**Homo sapiens CD9 antigen (CD9) (entries 1 to 287 of 1148)**

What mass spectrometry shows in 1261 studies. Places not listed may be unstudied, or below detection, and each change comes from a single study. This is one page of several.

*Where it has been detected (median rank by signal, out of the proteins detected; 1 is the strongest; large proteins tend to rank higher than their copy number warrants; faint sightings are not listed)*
* brainstem; no. 62 of 4000 (1 study)
* valve interstitial cells; no. 120 of 7600 (1 study)
* lung microvascular endothelial cells; no. 96 of 4600 (1 study)
* microglia; no. 130 of 7200 (1 study)
* platelets; no. 89 of 3100 (7 studies, 48 to 240)
* aortic valve; no. 100 of 3800 (1 study)
* blood platelets; no. 85 of 2600 (4 studies, 45 to 1500)
* semen; no. 45 of 720 (1 study)
* aortic endothelial cells; no. 140 of 6100 (2 studies, 98 to 170)
* skin organoid epidermis; no. 160 of 7100 (1 study)
* esophageal epithelium; no. 100 of 2500 (1 study)
* hippocampus; no. 130 of 4100 (3 studies, 120 to 600)
* amnion; no. 99 of 2100 (1 study)
* cardiac endothelial cells; no. 200 of 8400 (1 study)
* adipose tissue mast cells; no. 120 of 3000 (1 study)
* kidney endothelial cells; no. 220 of 8500 (1 study)
* colon goblet cells; no. 200 of 6800 (1 study)
* temporal lobe; no. 150 of 3800 (1 study)
* lung endothelial cells; no. 240 of 8500 (1 study)
* brain endothelial cells; no. 250 of 8500 (1 study)
* liver endothelial cells; no. 260 of 8400 (1 study)
* LNCaP AI cells; no. 230 of 6700 (1 study)
* jejunal enteroids; no. 230 of 6700 (1 study)
* transplanted colon organoids; no. 200 of 4700 (1 study)
* olfactory mucosa; no. 170 of 3300 (1 study)
* thoracic aorta; no. 250 of 6800 (1 study)
* occipital cortex; no. 190 of 3800 (1 study)
* temporal cortex; no. 210 of 4800 (2 studies, 130 to 300)
* white matter; no. 160 of 2600 (5 studies, 26 to 310)
* trigeminal ganglion; no. 150 of 2300 (1 study)
* alveolar type 2 epithelial cells; no. 160 of 2600 (1 study)
* cerebellar cortex; no. 120 of 1500 (1 study)
* midbrain organoids; no. 260 of 6300 (1 study)
* blood outgrowth endothelial cells; no. 290 of 8300 (1 study)
* skin mast cells; no. 180 of 2900 (1 study)
* skin-derived mast cells; no. 210 of 4100 (1 study)
* femoral artery; no. 220 of 3600 (1 study)
* LS1034 cells; no. 320 of 7900 (1 study)
* synovial membrane; no. 300 of 7000 (1 study)
* placenta barrier model; no. 310 of 7000 (1 study)
* hCMEC/D3 cells; no. 290 of 5500 (2 studies, 92 to 490)
* cerebral cortex; no. 290 of 5500 (5 studies, 160 to 710)
* brain; no. 250 of 3800 (5 studies, 190 to 1000)
* ECRF24 cells; no. 240 of 3300 (1 study)
* amygdala; no. 170 of 1700 (1 study)
* muscle-tendon tissue; no. 240 of 3000 (1 study)
* epidermal keratinocytes; no. 240 of 2900 (3 studies, 140 to 260)
* HCC1937 cells; no. 280 of 4100 (1 study)
* CaOV3 cells; no. 320 of 5000 (1 study)
* parietal cortex; no. 270 of 3700 (1 study)
* KM12SM cells; no. 370 of 6700 (1 study)
* prostate tumor orthograft (Homo sapiens with Mus musculus); no. 250 of 3000 (1 study)
* anus; no. 240 of 2600 (1 study)
* seminal vesicle; no. 200 of 1800 (1 study)
* epithelial cells; no. 250 of 2900 (1 study)
* mature monocyte-derived dendritic cells (Homo sapiens with human herpesvirus 1); no. 290 of 3800 (1 study)
* endothelial colony forming cells; no. 440 of 8300 (1 study)
* B-ALL cells; no. 200 of 1800 (1 study)
* diffuse intrinsic pontine glioma cells; no. 310 of 4100 (1 study)
* patient-derived tumoroids; no. 400 of 6600 (1 study)
* IMR-90 cells; no. 420 of 7500 (1 study)
* tonsil; no. 230 of 2200 (1 study)
* inner limiting membrane; no. 130 of 670 (1 study)
* sural nerve; no. 150 of 920 (1 study)
* prostate cancer cells; no. 420 of 7100 (3 studies, 160 to 700)
* nasal epithelium ALI culture; no. 330 of 4300 (1 study)
* appendix; no. 220 of 2000 (1 study)
* epiretinal membrane; no. 170 of 1200 (1 study)
* Ishikawa cells; no. 380 of 5400 (2 studies, 380 to 390)
* intestinal epithelial cell monolayers; no. 390 of 5500 (1 study)
* infrarenal aorta; no. 260 of 2300 (1 study)
* circulating osteoprogenitor cells; no. 290 of 2900 (1 study)
* peripheral blood mononuclear cells; no. 430 of 6300 (3 studies, 67 to 1200)
* frontal cortex; no. 320 of 3500 (6 studies, 130 to 1100)
* ascending colon; no. 260 of 2300 (1 study)
* patient-derived glioblastoma cells; no. 350 of 4100 (1 study)
* MDA-MB-435 cells; no. 250 of 2000 (1 study)
* SCaBER cells; no. 410 of 5400 (1 study)
* umbilical vein endothelial cells; no. 410 of 5400 (5 studies, 140 to 540)
* air-liquid interface bronchial epithelial cultures (Homo sapiens with Rhinovirus C); no. 250 of 1900 (1 study)
* lens capsule; no. 150 of 680 (2 studies, 83 to 210)
* HMEC-1 cells; no. 330 of 3300 (1 study)
* HUVEC; no. 440 of 6000 (7 studies, 110 to 980)
* monocyte-derived mature dendritic cells (Homo sapiens with Human alphaherpesvirus 1); no. 360 of 3900 (1 study)
* H441 cells; no. 500 of 7600 (3 studies, 92 to 1200)
* blood; no. 340 of 3400 (1 study)
* skeletal muscle fibers; no. 240 of 1700 (4 studies, 170 to 780)
* N/TERT-1 keratinocytes; no. 510 of 6900 (1 study)
* mural thrombus; no. 260 of 1700 (1 study)
* MKN45 cells; no. 300 of 2400 (1 study)
* olfactory bulb; no. 340 of 3000 (2 studies, 84 to 600)
* SW480 cells; no. 510 of 6500 (9 studies, middle half 220 to 1100)
* mature monocyte-derived dendritic cells (Homo sapiens with human herpesvirus 2); no. 390 of 3800 (1 study)
* cartilage; no. 160 of 620 (1 study)
* nasal epithelium ALI culture (Homo sapiens with Severe acute respiratory syndrome coronavirus 2); no. 420 of 4300 (1 study)
* ovarian tumor; no. 550 of 7300 (3 studies, 520 to 1300)
* KM12C cells; no. 530 of 6800 (1 study)
* iPSC-derived astrocytes; no. 530 of 6800 (3 studies, 530 to 2100)
* KYSE-270 cells; no. 590 of 8300 (1 study)
* high-grade glioma; no. 380 of 3500 (2 studies, 64 to 700)
* monocyte-derived mature dendritic cells (Homo sapiens with Human alphaherpesvirus 2); no. 410 of 3900 (1 study)
* iPSC-derived astrocytes (Homo sapiens with JC polyomavirus); no. 570 of 7600 (1 study)
* anterior lens capsule; no. 490 of 5500 (1 study)
* organotypic epidermis; no. 550 of 6700 (1 study)
* monocyte-derived macrophages; no. 440 of 4300 (9 studies, middle half 180 to 560)
* seminal plasma; no. 83 of 140 (1 study)
* adrenal medulla; no. 340 of 2400 (1 study)
* prostate; no. 350 of 2500 (5 studies, 150 to 720)
* cerebellum; no. 430 of 3700 (4 studies, 240 to 1100)
* HGEK-16 gingival keratinocytes (Homo sapiens with Aggregatibacter aphrophilus); no. 410 of 3300 (1 study)
* HGEK-16 gingival keratinocytes; no. 400 of 3100 (1 study)
* gastric cancer cell lines; no. 620 of 7500 (1 study)
* WI-38 cells; no. 360 of 2500 (1 study)
* LPS141 cells; no. 590 of 6600 (1 study)
* colon submucosa/wall; no. 400 of 3000 (1 study)
* thrombus; no. 300 of 1800 (2 studies, 170 to 440)
* monocyte-derived mature dendritic cells; no. 450 of 3900 (1 study)
* medulla oblongata; no. 390 of 2900 (1 study)
* iPSC-derived macrophages; no. 490 of 4500 (4 studies, 130 to 1200)
* liver sinusoidal endothelial cells; no. 610 of 6800 (1 study)
* HGEK-16 gingival keratinocytes (Homo sapiens with Aggregatibacter actinomycetemcomitans); no. 420 of 3300 (1 study)
* prostate cancer organoids; no. 620 of 7100 (1 study)
* lung; no. 470 of 4000 (8 studies, middle half 330 to 1100)
* QH cells; no. 440 of 3500 (1 study)
* Merkel cell carcinoma xenograft tumor (Homo sapiens with Mus musculus); no. 780 of 11000 (1 study)
* colon organoids; no. 440 of 3300 (3 studies, 210 to 1200)
* head and neck squamous cell carcinoma tumor; no. 730 of 9200 (1 study)
* sputum; no. 330 of 1800 (3 studies, 270 to 1200)
* saliva (microbial community with Homo sapiens); no. 270 of 1200 (2 studies, 220 to 320)
* meningioma; no. 310 of 1600 (2 studies, 140 to 480)
* substantia nigra; no. 440 of 3200 (4 studies, 50 to 1500)
* feces (microbial community with Homo sapiens); no. 100 of 170 (1 study)
* tear fluid; no. 410 of 2700 (6 studies, 190 to 1400)
* PEO1 cells; no. 630 of 6300 (1 study)
* urine; no. 290 of 1300 (10 studies, middle half 240 to 300)
* liver metastasis; no. 670 of 7000 (1 study)
* prefrontal cortex; no. 570 of 5000 (2 studies, 370 to 780)
* right atrial appendage; no. 510 of 3900 (1 study)
* HUVEC-CS cells; no. 640 of 5900 (1 study)
* dermis; no. 420 of 2500 (2 studies, 220 to 610)
* breast milk; no. 180 of 460 (1 study)
* A431 cells; no. 660 of 6200 (4 studies, 390 to 1400)
* proximal colon; no. 330 of 1600 (1 study)
* LX-2 cells; no. 720 of 7300 (2 studies, 530 to 900)
* saliva; no. 240 of 820 (3 studies, 210 to 480)
* glioma stem cells; no. 720 of 7000 (3 studies, 380 to 1400)
* 3D intestinal model; no. 280 of 1100 (1 study)
* SCC-25 cells; no. 490 of 3300 (1 study)
* platelet-rich fibrin; no. 120 of 180 (1 study)
* proximal tubular epithelial cells; no. 690 of 6400 (1 study)
* testicular peritubular cells; no. 440 of 2600 (2 studies, 300 to 580)
* gingival fibroblasts (Homo sapiens with Human alphaherpesvirus 1); no. 630 of 5200 (1 study)
* 2102Ep cells; no. 490 of 3200 (1 study)
* limbal epithelial stem cells; no. 560 of 4100 (1 study)
* HGEK-16 gingival keratinocytes (Homo sapiens with Aggregatibacter aphrophilus with Aggregatibacter actinomycetemcomitans); no. 510 of 3300 (1 study)
* enteroids; no. 700 of 6300 (1 study)
* abdominal aorta; no. 220 of 600 (1 study)
* OVCAR-3 cells; no. 760 of 7300 (3 studies, 700 to 1200)
* LS180 cells; no. 920 of 11000 (1 study)
* endometrium; no. 560 of 4000 (1 study)
* tear fluid and conjunctival cells; no. 300 of 1100 (1 study)
* blood plasma; no. 250 of 780 (4 studies, 150 to 480)
* HCT-15 cells; no. 690 of 5900 (2 studies, 280 to 1100)
* JSQ-3 cells; no. 520 of 3300 (1 study)
* BT40 cells; no. 620 of 4600 (1 study)
* KM12L4a cells; no. 690 of 5600 (1 study)
* metastatic pancreatic ductal adenocarcinoma tumor; no. 780 of 7000 (1 study)
* VCaP cells; no. 750 of 6300 (2 studies, 640 to 860)
* meninges; no. 500 of 2800 (2 studies, 440 to 570)
* LNCaP cells; no. 670 of 5000 (8 studies, middle half 590 to 980)
* BT-20 cells; no. 750 of 6000 (2 studies, 500 to 1000)
* mature monocyte-derived dendritic cells; no. 600 of 3800 (1 study)
* hepatic stellate cells; no. 780 of 6400 (1 study)
* dorsolateral prefrontal cortex; no. 520 of 2800 (1 study)
* carotid artery; no. 340 of 1200 (2 studies, 110 to 570)
* nucleus pulposus; no. 280 of 830 (1 study)
* H1299 cells; no. 840 of 7300 (3 studies, 740 to 2400)
* NP/inner annulus fibrosus; no. 310 of 990 (1 study)
* EGI-1 cells; no. 750 of 5800 (1 study)
* outer annulus fibrosus; no. 390 of 1500 (1 study)
* skin; no. 500 of 2400 (10 studies, middle half 440 to 990)
* distal colon; no. 400 of 1600 (1 study)
* colon; no. 680 of 4300 (8 studies, middle half 330 to 870)
* esophagus; no. 540 of 2800 (6 studies, 21 to 1900)
* lung fibroblasts on scaffold; no. 200 of 390 (1 study)
* craniopharyngioma; no. 640 of 3600 (1 study)
* ovarian carcinoma; no. 710 of 4400 (1 study)
* uterosacral ligament; no. 320 of 870 (1 study)
* bile duct; no. 730 of 4600 (1 study)
* skin tumor; no. 640 of 3500 (2 studies, 240 to 1000)
* TT cells; no. 970 of 8100 (1 study)
* SW620 cells; no. 880 of 6500 (5 studies, 420 to 1300)
* EBC-1 cells; no. 770 of 5000 (2 studies, 730 to 800)
* thyroid; no. 490 of 1900 (3 studies, 320 to 870)
* dermal lymphatic endothelial cells; no. 750 of 4600 (1 study)
* GAMG cells; no. 920 of 7000 (2 studies, 530 to 1300)
* colorectal cancer organoids; no. 750 of 4600 (4 studies, 430 to 2500)
* pancreatic stellate cells; no. 720 of 4200 (1 study)
* adrenal gland; no. 780 of 4900 (2 studies, 340 to 1200)
* colorectal tumor; no. 710 of 4000 (5 studies, 520 to 2500)
* MCF-7 cells; no. 760 of 4600 (33 studies, middle half 540 to 1100)
* sweat; no. 340 of 920 (2 studies, 340 to 350)
* paraganglioma; no. 670 of 3500 (1 study)
* iPSC-derived microglia; no. 790 of 4800 (4 studies, 540 to 1800)
* SW48 cells; no. 660 of 3400 (1 study)
* carotid atherosclerotic plaque; no. 630 of 3000 (2 studies, 510 to 750)
* left ventricle myocardium; no. 620 of 2800 (1 study)
* urinary bladder; no. 650 of 3100 (2 studies, 310 to 1000)
* motor cortex; no. 660 of 3000 (1 study)
* 3D intestinal model (Homo sapiens with Entamoeba histolytica); no. 420 of 1200 (1 study)
* fibroblastic foci; no. 540 of 2000 (2 studies, 490 to 580)
* NT2-D1 cells; no. 840 of 4800 (1 study)
* MCF10A cells; no. 930 of 6000 (8 studies, middle half 360 to 1800)
* terminal ileum; no. 470 of 1500 (1 study)
* lung airway cells; no. 460 of 1500 (1 study)
* coronary artery smooth muscle cells; no. 720 of 3600 (2 studies, 580 to 870)
* intestine; no. 560 of 2200 (1 study)
* NT2 cells; no. 950 of 6100 (2 studies, 470 to 1400)
* H1975 cells; no. 670 of 3000 (1 study)
* articular chondrocytes; no. 790 of 4000 (2 studies, 280 to 1300)
* glioblastoma cells; no. 1000 of 6400 (5 studies, 76 to 1900)
* colorectal adenoma; no. 910 of 5200 (2 studies, 620 to 1200)
* T24 cells; no. 960 of 5700 (3 studies, 930 to 2100)
* nasal mucosa; no. 620 of 2400 (2 studies, 460 to 780)
* bronchoalveolar lavage fluid; no. 540 of 1800 (3 studies, 220 to 610)
* NCI-H23 cells; no. 990 of 6100 (2 studies, 780 to 1200)
* CD34+ bone marrow cells; no. 820 of 4100 (1 study)
* inner annulus fibrosus; no. 400 of 970 (1 study)
* BLM cells; no. 1100 of 7700 (1 study)
* HPAC cells; no. 630 of 2400 (3 studies, 550 to 640)
* THP-1 macrophages; no. 960 of 5500 (7 studies, 480 to 3400)
* SU.86.86 cells; no. 1200 of 7900 (1 study)
* MM.1S cells; no. 1000 of 6100 (6 studies, 440 to 2400)
* intestinal organoid monolayers (Homo sapiens with microbial community); no. 1000 of 6300 (1 study)
* Hs 766T cells; no. 640 of 2400 (2 studies, 590 to 690)
* AGS cells; no. 950 of 5300 (3 studies, 880 to 2700)
* colon mucosa; no. 800 of 3700 (4 studies, 340 to 1300)
* LS174T cells; no. 910 of 4700 (2 studies, 680 to 1100)
* honeycomb cyst airway; no. 780 of 3500 (1 study)
* breast lobules; no. 400 of 900 (1 study)
* NIH:OVCAR-3 cells; no. 930 of 4900 (1 study)
* RT-112 cells; no. 670 of 2600 (2 studies, 590 to 750)
* jejunal mucosa; no. 1100 of 6400 (1 study)
* PeTa cells; no. 810 of 3700 (1 study)
* mammary xenograft tumor (Homo sapiens with Mus musculus); no. 1200 of 8100 (1 study)
* KURAMOCHI cells; no. 950 of 5100 (1 study)
* ocular surface; no. 540 of 1600 (1 study)
* SK-MEL-239 cells; no. 920 of 4700 (1 study)
* KM12 cells; no. 1000 of 5500 (2 studies, 990 to 1000)
* pancreatic tumor; no. 970 of 5100 (4 studies, 580 to 1000)
* SK-HEP-1 cells; no. 820 of 3600 (1 study)
* ABC-1 cells; no. 790 of 3300 (1 study)
* Capan-2 cells; no. 830 of 3600 (2 studies, 400 to 1300)
* DLD-1 cells; no. 900 of 4200 (8 studies, middle half 610 to 1000)
* epidermis of skin equivalent; no. 840 of 3700 (1 study)
* SUIT-2 cells; no. 670 of 2300 (2 studies, 580 to 760)
* PSN1 cells; no. 1300 of 8900 (1 study)
* U-87 MG cells; no. 1000 of 5200 (4 studies, 790 to 1700)
* premotor cortex; no. 860 of 3700 (1 study)
* cerebral thrombus; no. 330 of 530 (1 study)
* HaCaT cells (Homo sapiens with Human alphaherpesvirus 1); no. 1100 of 5800 (1 study)
* OVSAHO cells; no. 1000 of 5000 (1 study)
* hTERT-BJ-5ta fibroblasts; no. 680 of 2300 (1 study)
* lung alveoli; no. 580 of 1700 (1 study)
* U2OS cells; no. 1000 of 5000 (19 studies, middle half 720 to 1200)
* keratinocytes; no. 910 of 4100 (6 studies, 200 to 1400)
* skull; no. 930 of 4200 (2 studies, 570 to 1300)
* foreskin fibroblasts; no. 780 of 3000 (3 studies, 630 to 1500)
* HBLAK cells; no. 700 of 2400 (1 study)
* bronchial epithelial cells; no. 980 of 4600 (2 studies, 340 to 1600)
* RPMI-8226 cells; no. 1100 of 6200 (2 studies, 330 to 2000)
* HSMM-C3 cells; no. 940 of 4100 (1 study)
* kidney cortex; no. 990 of 4600 (2 studies, 740 to 1200)
* cartilage chondrocytes; no. 810 of 3100 (1 study)
* cerebrospinal fluid; no. 470 of 1000 (7 studies, 300 to 790)
* amniotic fluid cells; no. 620 of 1800 (3 studies, 420 to 1200)
* 3D bone model; no. 850 of 3300 (1 study)
* hTERT RPE-1 cells; no. 1300 of 7800 (2 studies, 950 to 1600)
* HFFF2 cells; no. 1200 of 6700 (1 study)
* HBEC3-KT cells; no. 1000 of 4600 (1 study)
* coronary artery endothelial cells; no. 930 of 3900 (4 studies, 84 to 1300)
* PNT1A cells; no. 1100 of 5300 (1 study)
* brain microvascular endothelial cells; no. 1000 of 4900 (5 studies, 180 to 1500)
* SK-BR-3 cells; no. 1100 of 5600 (3 studies, 930 to 2200)
* HSC-6 cells; no. 850 of 3200 (1 study)
* upper respiratory tract swabs (Homo sapiens with Severe acute respiratory syndrome coronavirus 2); no. 520 of 1200 (1 study)
* NCI-H2030 cells; no. 1100 of 5600 (2 studies, 330 to 1900)